## PE P-40:5

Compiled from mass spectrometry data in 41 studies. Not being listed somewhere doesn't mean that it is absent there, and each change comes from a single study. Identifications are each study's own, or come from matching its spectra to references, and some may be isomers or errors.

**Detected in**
blood plasma (Homo sapiens) [10 studies]
blood serum (Homo sapiens) [4 studies]
retina (Mus musculus) [3 studies]
sciatic nerve (Mus musculus) [3 studies]
kidney (Mus musculus) [2 studies]
blood plasma (Mus musculus) [2 studies]
liver (Mus musculus) [2 studies]
eggs (Aedes albopictus) [1 study]
MDA-MB-468 cells (Homo sapiens) [1 study]
white adipose tissue (Homo sapiens) [1 study]
Huh7 cells (Homo sapiens) [1 study]
Huh-7 Lok cells (Homo sapiens) [1 study]
subcutaneous adipose tissue (Homo sapiens) [1 study]
GSC 8-11 cells (Homo sapiens) [1 study]
pancreatic cyst fluid (Homo sapiens) [1 study]
skeletal muscle (Homo sapiens) [1 study]
muscle (Homo sapiens) [1 study]
liver (Homo sapiens) [1 study]
BT-549 cells (Homo sapiens) [1 study]
prostate (Homo sapiens) [1 study]
22Rv1 cells (Homo sapiens) [1 study]
umbilical cord blood plasma (Homo sapiens) [1 study]
cord blood plasma (Homo sapiens) [1 study]
frontal cortex (Homo sapiens) [1 study]
dorsal root ganglion (Mus musculus) [1 study]
macrophages (Mus musculus) [1 study]
skeletal muscle (Mus musculus) [1 study]
entorhinal cortex (Mus musculus) [1 study]
primary visual cortex (Mus musculus) [1 study]
cortical neurons (Mus musculus) [1 study]
blood plasma (Rattus norvegicus) [1 study]
supraspinatus muscle (Rattus norvegicus) [1 study]
distal colon (Rattus norvegicus) [1 study]
colon (Rattus norvegicus) [1 study]
intestinal neoplasm (Rattus norvegicus) [1 study]
cultured cells (Trypanosoma brucei brucei) [1 study]

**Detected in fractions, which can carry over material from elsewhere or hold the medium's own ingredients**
frontal cortex, extracellular vesicles (Homo sapiens) [1 study]
gastrocnemius muscle, mitochondria (Rattus norvegicus) [1 study]

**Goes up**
high-fat diet vs control diet, at 16 weeks, in blood plasma of male C57BL/6 mice: 1.7-fold (n=10)
high-fat diet vs control diet, at 24 weeks, in blood plasma of male C57BL/6 mice: 1.6-fold (n=8)
370 µM homocysteine for 48 h vs 100 µM methionine at 0 h, in human MDA-MB-468 breast cancer cells: 1.7-fold (n=4)

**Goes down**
diet reversal to 10% fat vs continued high-fat diet, at 24 weeks, in blood plasma of male C57BL/6 mice: 1.7-fold (n=8)
cirrhosis vs normal liver histology, in blood plasma from adult patients undergoing surgery: 2.1-fold (n=20)
30 days after rotator cuff tear vs before tear, in left supraspinatus muscle of rats: 1.8-fold (n=5)
60 days after rotator cuff tear vs before tear, in left supraspinatus muscle of rats: 2-fold (n=5)

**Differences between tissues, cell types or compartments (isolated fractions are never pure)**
cord blood vs first trimester maternal plasma, in Homo sapiens: 1.5-fold lower (n=44)